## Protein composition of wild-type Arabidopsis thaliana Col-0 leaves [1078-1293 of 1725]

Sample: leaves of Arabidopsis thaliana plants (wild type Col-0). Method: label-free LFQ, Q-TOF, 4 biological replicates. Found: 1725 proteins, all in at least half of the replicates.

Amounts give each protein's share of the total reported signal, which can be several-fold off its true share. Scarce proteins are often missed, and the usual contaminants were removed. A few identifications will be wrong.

  At3g14220, GDSL esterase/lipase At3g14220 [Q9LJP2] | 0.014%
  PRXIIB, Peroxiredoxin-2B [Q9XEX2] | 0.014%
  EDD1, Glycine--tRNA ligase, chloroplastic/mitochondrial 2 [Q8L785] | 0.014%, found in 3 of 4
  NUDT3, Nudix hydrolase 3 [Q8L831] | 0.014%, found in 3 of 4
  RPN2, Dolichyl-diphosphooligosaccharide--protein glycosyltransferase subunit 2 [Q93Z16] | 0.014%, found in 3 of 4
  DHQS, 3-dehydroquinate synthase, chloroplastic [Q8VYV7] | 0.014%
  At2g21250, NAD(P)-linked oxidoreductase superfamily protein [F4IGK5] | 0.014%
  HPR2, Glyoxylate/hydroxypyruvate reductase A HPR2 [Q9CA90] | 0.014%, found in 3 of 4
  EIF2B, Eukaryotic translation initiation factor 2 subunit beta [Q41969] | 0.014%
  ALDH7B4, Aldehyde dehydrogenase family 7 member B4 [Q9SYG7] | 0.014%, found in 3 of 4
  G6PD1, Glucose-6-phosphate 1-dehydrogenase 1, chloroplastic [Q43727] | 0.014%
  F24K9.7, Eukaryotic translation initiation factor 3 subunit G [Q9SSJ0] | 0.014%
  HCF101, Fe-S cluster assembly factor HCF101, chloroplastic [Q6STH5] | 0.014%
  CSP2, Cold shock protein 2 [Q41188] | 0.014%
  ARD2/ARD3, Acireductone dioxygenase 2 [Q8GXE2] | 0.014%
  CLMP1, Protein CLMP1 [O48802] | 0.013%, found in 3 of 4
  AMC4/AMC5, Metacaspase-4 [O64517] | 0.013%
  OTC, Ornithine transcarbamylase, chloroplastic [O50039] | 0.013%
  PRP19A, Pre-mRNA-processing factor 19 homolog 1 [Q94BR4] | 0.013%, found in 3 of 4
  SYNC1/SYNC3, Asparagine--tRNA ligase, cytoplasmic 1 [Q9SW96] | 0.013%, found in 3 of 4
  HSP90-6, Heat shock protein 90-6, mitochondrial [F4JFN3] | 0.013%
  GDPDL4, Glycerophosphodiester phosphodiesterase GDPDL4 [Q9FJ62] | 0.013%
  IPMS1/IPMS2, 2-isopropylmalate synthase 1, chloroplastic [Q9LPR4] | 0.013%
  At2g40660, Nucleic acid-binding, OB-fold-like protein [Q93VB0] | 0.013%, found in 3 of 4
  LACS6, Long chain acyl-CoA synthetase 6, peroxisomal [Q8LPS1] | 0.013%, found in 3 of 4
  ACX3, Acyl-coenzyme A oxidase 3, peroxisomal [P0CZ23] | 0.013%, found in 3 of 4
  At4g15545, Uncharacterized protein At4g15545 [Q93W28] | 0.013%
  At2g25830, Probable transcriptional regulatory protein At2g25830 [O82314] | 0.013%, found in 3 of 4
  SEC13A, Protein transport protein SEC13 homolog A [Q9SRI1] | 0.013%, found in 3 of 4
  RPS23A/RPS23B, Small ribosomal subunit protein uS12z [Q9SF35] | 0.013%
  At1g33810, Zinc finger/BTB domain protein [Q8L9M8] | 0.013%, found in 3 of 4
  BFRUCT3, Acid beta-fructofuranosidase 3, vacuolar [Q43348] | 0.013%, found in 3 of 4
  CYS1, Cysteine proteinase inhibitor 1 [Q945Q1] | 0.013%
  NTF2, Nuclear transport factor 2 [Q9FME2] | 0.013%
  FOLD4, Bifunctional protein FolD 4, chloroplastic [O65271] | 0.013%, found in 3 of 4
  VHA-a3, V-type proton ATPase subunit a3 [Q8W4S4] | 0.013%, found in 3 of 4
  HSP70-9, Heat shock 70 kDa protein 9, mitochondrial [Q8GUM2] | 0.013%, found in 3 of 4
  MEC18.18, Aha1 domain-containing protein [F4J8L7] | 0.013%, found in 3 of 4
  At1g67350, At1g67350 [Q9FYF8] | 0.013%, found in 3 of 4
  NCL, Sodium/calcium exchanger NCL [Q8L636] | 0.013%
  PGD1, 6-phosphogluconate dehydrogenase, decarboxylating 1, chloroplastic [Q9SH69] | 0.013%, found in 3 of 4
  PYD1, Dihydropyrimidine dehydrogenase (NADP(+)), chloroplastic [Q9LVI9] | 0.013%
  TL20.3, Thylakoid lumenal protein TL20.3, chloroplastic [Q8H1Q1] | 0.013%, found in 3 of 4
  At1g48860, 3-phosphoshikimate 1-carboxyvinyltransferase [F4I035] | 0.013%, found in 3 of 4
  CCT3, T-complex protein 1 subunit gamma [Q84WV1] | 0.013%
  PYG7, Tetratricopeptide repeat domain-containing protein PYG7, chloroplastic [B9DHG0] | 0.013%
  At5g52970, Thylakoid lumenal 15.0 kDa protein 2, chloroplastic [Q9LVV5] | 0.013%, found in 3 of 4
  PBF1, Proteasome subunit beta type-1 [P42742] | 0.013%, found in 3 of 4
  CLPB3, Chaperone protein ClpB3, chloroplastic [Q9LF37] | 0.013%
  SG1, protein SLOW GREEN 1, chloroplastic [Q9LS48] | 0.013%, found in 3 of 4
  At3g04600, Tryptophan--tRNA ligase, cytoplasmic [Q9SR15] | 0.013%, found in 3 of 4
  At5g45170, At5g45170 [Q6NMA9] | 0.013%, found in 3 of 4
  RPL35AD/RPL35AC/RPL35AA, Large ribosomal subunit protein eL33x [P51422] | 0.013%
  SP1L3, Protein SPIRAL1-like 3 [Q9S7P8] | 0.013%, found in 3 of 4
  CYP37, Peptidyl-prolyl cis-trans isomerase CYP37, chloroplastic [P82869] | 0.013%, found in 3 of 4
  HISN8, Histidinol dehydrogenase, chloroplastic [Q9C5U8] | 0.013%
  GLYR2, Glyoxylate/succinic semialdehyde reductase 2, chloroplastic [F4I907] | 0.013%
  ZEP, Zeaxanthin epoxidase, chloroplastic [Q9FGC7] | 0.013%
  CCD1, Carotenoid 9,10(9',10')-cleavage dioxygenase 1 [O65572] | 0.013%, found in 3 of 4
  At5g10920, Argininosuccinate lyase, chloroplastic [Q9LEU8] | 0.013%, found in 3 of 4
  VHA-D, V-type proton ATPase subunit D [Q9XGM1] | 0.013%
  P67, Pentatricopeptide repeat-containing protein At4g16390, chloroplastic [Q8GWE0] | 0.012%
  DEGP2, Protease Do-like 2, chloroplastic [O82261] | 0.012%, found in 3 of 4
  ALDH5F1, Succinate-semialdehyde dehydrogenase, mitochondrial [Q9SAK4] | 0.012%, found in 3 of 4
  PEX11D, Peroxisomal membrane protein 11D [O80845] | 0.012%
  OST48, Dolichyl-diphosphooligosaccharide--protein glycosyltransferase 48 kDa subunit [Q944K2] | 0.012%
  RPN1A, 26S proteasome non-ATPase regulatory subunit 2 homolog A [Q9SIV2] | 0.012%, found in 3 of 4
  At5g36230, ARM repeat superfamily protein [A0A1P8BB34] | 0.012%, found in 3 of 4
  PGIC, Glucose-6-phosphate isomerase, cytosolic [P34795] | 0.012%, found in 3 of 4
  CLPP6, ATP-dependent Clp protease proteolytic subunit 6, chloroplastic [Q9SAA2] | 0.012%, found in 3 of 4
  RCCR, Red chlorophyll catabolite reductase, chloroplastic [Q8LDU4] | 0.012%, found in 3 of 4
  AGP31, Non-classical arabinogalactan protein 31 [Q9FZA2] | 0.012%, found in 2 of 4
  GLUTRBP, Glutamyl-tRNA reductase-binding protein, chloroplastic [Q9LU39] | 0.012%, found in 3 of 4
  BCAT3, Branched-chain-amino-acid aminotransferase 3, chloroplastic [Q9M401] | 0.012%, found in 2 of 4
  SYT1, Synaptotagmin-1 [Q9SKR2] | 0.012%
  AHASS1, Acetolactate synthase small subunit 1, chloroplastic [Q93YZ7] | 0.012%
  MLP43, MLP-like protein 43 [Q9SSK5] | 0.012%
  RAF1.1, Rubisco accumulation factor 1.1, chloroplastic [Q9LKR8] | 0.012%
  FER3, Ferritin-3, chloroplastic [Q9LYN2] | 0.012%
  ADK1, Adenylate kinase 4 [O82514] | 0.012%
  DJA5, AT4g39960/T5J17_130 [Q940V1] | 0.012%, found in 3 of 4
  FKBP17-2, Peptidyl-prolyl cis-trans isomerase FKBP17-2, chloroplastic [Q9LDY5] | 0.012%
  MVP1, Inactive GDSL esterase/lipase-like protein 25 [Q7XA74] | 0.012%, found in 3 of 4
  At4g30620, Nucleoid-associated protein At4g30620, chloroplastic [Q9M098] | 0.012%, found in 3 of 4
  RER4, Protein RETICULATA-RELATED 4, chloroplastic [Q94CJ5] | 0.012%, found in 3 of 4
  FTSH8, ATP-dependent zinc metalloprotease FTSH 8, chloroplastic [Q8W585] | 0.012%
  HSP90-1, Heat shock protein 90-1 [P27323] | 0.012%, found in 3 of 4
  DIT1, Dicarboxylate transporter 1, chloroplastic [Q9LXV3] | 0.012%, found in 3 of 4
  At5g46580, Pentatricopeptide repeat-containing protein At5g46580, chloroplastic [Q9LS25] | 0.012%, found in 3 of 4
  At5g12110, Elongation factor 1-beta 1 [Q84WM9] | 0.012%, found in 3 of 4
  RBP45B, Polyadenylate-binding protein RBP45B [Q9SAB3] | 0.012%
  LEA29, Late embryogenesis abundant protein 29 [Q9LW12] | 0.012%, found in 3 of 4
  APS2, ATP sulfurylase 2 [Q43870] | 0.012%
  CBSX2, CBS domain-containing protein CBSX2, chloroplastic [Q9C5D0] | 0.012%
  At2g20690, Riboflavin synthase [Q9SKU8] | 0.012%, found in 3 of 4
  At2g25970, F17H15.1/F17H15.1 [O82762] | 0.012%, found in 3 of 4
  SOUL-1, SOUL heme-binding family protein [F4IRX7] | 0.012%, found in 3 of 4
  APF2, Aspartyl protease family protein 2 [Q9LNJ3] | 0.012%
  TPS7, Probable alpha,alpha-trehalose-phosphate synthase [UDP-forming] 7 [Q9LMI0] | 0.012%, found in 3 of 4
  PFK7/PFK6/PFK3/…, ATP-dependent 6-phosphofructokinase 7 [Q9C5J7] | 0.012%
  PAP12, Probable plastid-lipid-associated protein 12, chloroplastic [Q8LAP6] | 0.012%
  FYPP1/FYPP3, Phytochrome-associated serine/threonine-protein phosphatase 1 [Q9SX52] | 0.012%, found in 3 of 4
  At1g06690, Uncharacterized oxidoreductase At1g06690, chloroplastic [Q94A68] | 0.012%, found in 3 of 4
  At1g01800, NAD(P)-binding Rossmann-fold superfamily protein [A8MQD9] | 0.012%, found in 2 of 4
  ABCF4, ABC transporter F family member 4 [Q9M1H3] | 0.012%, found in 3 of 4
  At2g30620, Histone H1.2 [P26569] | 0.011%
  AHB2, Anaerobic nitrite reductase AHB2 [O24521] | 0.011%, found in 3 of 4
  BAM3, Beta-amylase 3, chloroplastic [O23553] | 0.011%, found in 3 of 4
  GLPK, Glycerol kinase [Q9M8L4] | 0.011%, found in 3 of 4
  ENO1, Enolase 1, chloroplastic [Q9C9C4] | 0.011%, found in 3 of 4
  At2g34040, Apoptosis inhibitory protein 5 (API5) [O22957] | 0.011%, found in 3 of 4
  RPP1C, Large ribosomal subunit protein P1y [Q8LEQ0] | 0.011%
  AGAL1, Alpha-galactosidase 1 [Q9FT97] | 0.011%
  FKBP12, Peptidyl-prolyl cis-trans isomerase FKBP12 [Q8LGG0] | 0.011%, found in 3 of 4
  EIF(ISO)4G1, Eukaryotic translation initiation factor isoform 4G-1 [Q93ZT6] | 0.011%
  PARP3, Protein ADP-ribosyltransferase PARP3 [Q9FK91] | 0.011%, found in 3 of 4
  GSH2, Glutathione synthetase, chloroplastic [P46416] | 0.011%, found in 3 of 4
  CWINV1, Beta-fructofuranosidase, insoluble isoenzyme CWINV1 [Q43866] | 0.011%
  COX5B-1, Cytochrome c oxidase subunit 5b-1, mitochondrial [Q9LW15] | 0.011%, found in 3 of 4
  ACT3/ACT1, Actin-3 [P0CJ47] | 0.011%, found in 2 of 4
  CPK3, Calcium-dependent protein kinase 3 [Q42479] | 0.011%, found in 3 of 4
  FTRA2, Ferredoxin-thioredoxin reductase subunit A2, chloroplastic [Q8LBP6] | 0.011%
  ARL8A/ARL8B, ADP-ribosylation factor-like protein 8a [Q8VY57] | 0.011%, found in 3 of 4
  UBC36/UBC35, Ubiquitin-conjugating enzyme E2 36 [Q9FZ48] | 0.011%
  EMB2247, Valine--tRNA ligase, chloroplastic/mitochondrial 2 [F4KE63] | 0.011%, found in 3 of 4
  At4g11175, Translation initiation factor IF-1, chloroplastic [O82499] | 0.011%, found in 3 of 4
  ABCG36, ABC transporter G family member 36 [Q9XIE2] | 0.011%
  At5g16400, Thioredoxin F2, chloroplastic [Q9XFH9] | 0.011%, found in 3 of 4
  IGMT5, Indole glucosinolate O-methyltransferase 5 [Q9SRD4] | 0.011%
  AIM1, Peroxisomal fatty acid beta-oxidation multifunctional protein AIM1 [Q9ZPI6] | 0.011%, found in 3 of 4
  PTAC3, Plastid transcriptionally active 3 [F4J3M2] | 0.011%, found in 3 of 4
  At4g10320, Isoleucine--tRNA ligase, cytoplasmic [F4JLM5] | 0.011%
  MBD10, Methyl-CpG-binding domain-containing protein 10 [Q9XI36] | 0.011%, found in 3 of 4
  NOP5-2, Probable nucleolar protein 5-2 [Q9MAB3] | 0.011%, found in 3 of 4
  NAP1;3, Nucleosome assembly protein 1;3 [Q94K07] | 0.011%, found in 3 of 4
  PMI1, Protein PLASTID MOVEMENT IMPAIRED 1 [Q9C8E6] | 0.011%, found in 3 of 4
  At3g49470, Nascent polypeptide-associated complex subunit alpha-like protein 2 [Q94JX9] | 0.011%, found in 3 of 4
  At1g26850, Probable methyltransferase PMT2 [B9DFI7] | 0.011%, found in 3 of 4
  NMT2, Phosphoethanolamine N-methyltransferase 2 [Q944H0] | 0.011%, found in 3 of 4
  ABCF1, ABC transporter F family member 1 [Q9FJH6] | 0.011%, found in 3 of 4
  ndhM, NAD(P)H-quinone oxidoreductase subunit M, chloroplastic [Q2V2S7] | 0.011%, found in 3 of 4
  At3g55410, 2-oxoglutarate dehydrogenase, mitochondrial [F4IWV2] | 0.011%
  At5g13980, Probable alpha-mannosidase At5g13980 [Q8LPJ3] | 0.011%
  At1g50380, Prolyl endopeptidase [Q9SX53] | 0.011%, found in 3 of 4
  At4g13780, Methionine--tRNA ligase, cytoplasmic [Q9SVN5] | 0.011%, found in 3 of 4
  At2g35040, AICARFT/IMPCHase bienzyme family protein [O64767] | 0.011%
  ENODL14, Early nodulin-like protein 14 [Q9SK27] | 0.011%, found in 3 of 4
  UBP13, Ubiquitin C-terminal hydrolase 13 [Q84WU2] | 0.011%, found in 3 of 4
  RPP1B, Large ribosomal subunit protein P1z [O23095] | 0.011%, found in 3 of 4
  CCT2, T-complex protein 1 subunit beta [Q940P8] | 0.011%, found in 3 of 4
  RPP2D, Large ribosomal subunit protein P2w [Q9LXM8] | 0.011%, found in 3 of 4
  LOX1, Linoleate 9S-lipoxygenase 1 [Q06327] | 0.011%
  ALY2, THO complex subunit 4B [Q8L719] | 0.011%, found in 3 of 4
  CCOAOMT1, Caffeoyl-CoA O-methyltransferase 1 [O49499] | 0.011%
  LPA3, Protein LPA3 [Q8H0W0] | 0.011%, found in 3 of 4
  At1g22410, Phospho-2-dehydro-3-deoxyheptonate aldolase [Q9SK84] | 0.011%, found in 3 of 4
  CSP1, Cold shock protein 1 [O65639] | 0.011%, found in 3 of 4
  At5g08650, Translation factor GUF1 homolog, chloroplastic [Q9FNM5] | 0.011%, found in 3 of 4
  TOM40-1, Mitochondrial import receptor subunit TOM40-1 [Q9LHE5] | 0.011%, found in 3 of 4
  RH8/RH12/RH6, DEAD-box ATP-dependent RNA helicase 8 [Q8RXK6] | 0.011%, found in 3 of 4
  WIN1, Acetylornithine aminotransferase, chloroplastic/mitochondrial [Q9M8M7] | 0.01%
  RPT4A/RPT4B, 26S proteasome regulatory subunit 10B homolog A [Q9SEI3] | 0.01%
  CYOP, Probable cytosolic oligopeptidase A [Q949P2] | 0.01%, found in 3 of 4
  GSTU17, Glutathione S-transferase U17 [Q9FUS8] | 0.01%, found in 3 of 4
  At1g70820, phosphoglucomutase (alpha-D-glucose-1,6-bisphosphate-dependent) [A0A1P8AN09] | 0.01%, found in 3 of 4
  OVA2, Isoleucine--tRNA ligase, chloroplastic/mitochondrial [Q8RXK8] | 0.01%, found in 3 of 4
  BCA5, Beta carbonic anhydrase 5, chloroplastic [Q94CE3] | 0.01%, found in 3 of 4
  TPP2, Tripeptidyl-peptidase 2 [F4JVN6] | 0.01%, found in 3 of 4
  PAE11, Pectin acetylesterase 11 [Q9FH82] | 0.01%, found in 3 of 4
  HISN4, Imidazole glycerol phosphate synthase hisHF, chloroplastic [Q9SZ30] | 0.01%, found in 3 of 4
  BPA1, Binding partner of ACD11 1 [Q9LFD5] | 0.01%, found in 2 of 4
  CXE13, Probable carboxylesterase 13 [Q9SMM9] | 0.01%, found in 3 of 4
  RABG3F/RABG3C/RABG3D, Ras-related protein RABG3f [Q9LS94] | 0.01%, found in 2 of 4
  At4g13360, 3-hydroxyisobutyryl-CoA hydrolase-like protein 3, mitochondrial [Q9T0K7] | 0.01%, found in 3 of 4
  GDI1, Guanosine nucleotide diphosphate dissociation inhibitor 1 [Q96254] | 0.01%
  PPI1, Proton pump-interactor 1 [O23144] | 0.01%, found in 3 of 4
  CSP3, Cold shock domain-containing protein 3 [Q94C69] | 0.01%, found in 3 of 4
  UGT89C1, Flavonol 7-O-rhamnosyltransferase [Q9LNE6] | 0.01%
  At4g02580, NADH dehydrogenase [ubiquinone] flavoprotein 2, mitochondrial [O22769] | 0.01%
  At5g19370, Rhodanese-like/PpiC domain-containing protein 12, chloroplastic [Q93WI0] | 0.01%, found in 3 of 4
  CURT1C, Protein CURVATURE THYLAKOID 1C, chloroplastic [Q9M812] | 0.01%, found in 3 of 4
  rpoC2, DNA-directed RNA polymerase subunit beta'' [P56764] | 0.01%
  STR11, Rhodanese-like domain-containing protein 11, chloroplastic [Q0WWT7] | 0.01%, found in 3 of 4
  At3g04830, ER membrane protein complex subunit 2 [Q93WC8] | 0.01%, found in 3 of 4
  NRP2/NRP1, NAP1-related protein 2 [Q8LC68] | 0.01%, found in 3 of 4
  ABCE2, ABC transporter E family member 2 [Q8LPJ4] | 0.01%, found in 3 of 4
  NADP-ME1, NADP-dependent malic enzyme 1 [O82191] | 0.0099%
  EIF4B2, Eukaryotic translation initiation factor 4B2 [Q9SAD7] | 0.0099%, found in 3 of 4
  At5g26710, Glutamate--tRNA ligase, cytoplasmic [O82462] | 0.0099%, found in 3 of 4
  CLPP3, ATP-dependent Clp protease proteolytic subunit 3, chloroplastic [Q9SXJ6] | 0.0099%
  DDI1, Protein DNA-DAMAGE INDUCIBLE 1 [Q1EBV4] | 0.0098%, found in 3 of 4
  SRK2B/SRK2A, Serine/threonine-protein kinase SRK2B [Q9C958] | 0.0098%, found in 3 of 4
  RH11, DEAD-box ATP-dependent RNA helicase 11 [Q8LA13] | 0.0098%, found in 3 of 4
  SPDSYN2, Spermidine synthase 2 [O48661] | 0.0098%, found in 3 of 4
  At2g45300, 3-phosphoshikimate 1-carboxyvinyltransferase, chloroplastic [P05466] | 0.0098%, found in 3 of 4
  HSP70-17, Heat shock 70 kDa protein 17 [F4JMJ1] | 0.0098%, found in 3 of 4
  TIC22, Protein TIC 22, chloroplastic [Q9SZB2] | 0.0098%, found in 3 of 4
  PMD2, Peroxisomal and mitochondrial division factor 2 [Q9SHJ6] | 0.0098%
  VEP1, 3-oxo-Delta(4,5)-steroid 5-beta-reductase [Q9STX2] | 0.0098%, found in 3 of 4
  PFP-ALPHA1, Pyrophosphate--fructose 6-phosphate 1-phosphotransferase subunit alpha 1 [Q9SYP2] | 0.0098%, found in 3 of 4
  ndhI, NAD(P)H-quinone oxidoreductase subunit I, chloroplastic [P56755] | 0.0097%
  BFA1, Glutamate NMDA receptor subunit epsilon-1, putative (DUF3598) [F4J1U2] | 0.0097%, found in 3 of 4
  RD2, Adenine nucleotide alpha hydrolases-like superfamily protein [Q9SIJ8] | 0.0097%
  At2g42690, Phospholipase A1-IIdelta [Q9SJI7] | 0.0097%, found in 3 of 4
  MRH10.6, Nuclear transport factor 2 (NTF2) family protein with RNA binding (RRM-RBD-RNP motifs) domain-containing protein [F4K7E0] | 0.0097%, found in 3 of 4
  RHON1, Rho-N domain-containing protein 1, chloroplastic [Q94K75] | 0.0096%, found in 3 of 4
  PNSB2, Photosynthetic NDH subunit of subcomplex B 2, chloroplastic [Q94AQ8] | 0.0096%, found in 3 of 4
  RS41/RS40, Serine/arginine-rich splicing factor RS41 [P92966] | 0.0096%, found in 3 of 4
  DRP2B, Dynamin-2B [Q9LQ55] | 0.0096%, found in 3 of 4
  OXP1, 5-oxoprolinase 1 [Q9FIZ7] | 0.0096%, found in 3 of 4
  ACLA-3, ATP-citrate synthase alpha chain protein 3 [O80526] | 0.0096%, found in 3 of 4
  SCPL34, Serine carboxypeptidase-like 34 [Q0WPR4] | 0.0096%
  ndhN, NAD(P)H-quinone oxidoreductase subunit N, chloroplastic [Q9LVM2] | 0.0095%, found in 3 of 4
  SPP2, Probable sucrose-phosphatase 2 [Q9SJ66] | 0.0095%, found in 3 of 4
  CBR2, NADH-cytochrome b5 reductase-like protein [P83291] | 0.0095%, found in 3 of 4
  LYSA2, Diaminopimelate decarboxylase 2, chloroplastic [Q94A94] | 0.0095%